RRP15 – RRP15-like protein, Sus scrofa [A0A5G2RB12]

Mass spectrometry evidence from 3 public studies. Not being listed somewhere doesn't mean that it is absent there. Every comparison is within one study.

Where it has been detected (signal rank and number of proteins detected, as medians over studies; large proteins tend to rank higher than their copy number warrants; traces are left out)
* pancreatic ductal organoids  #2900 of 8300 (1 study)
* granulosa cells  #2300 of 4300 (1 study)
* pancreas  #3400 of 6900 (1 study)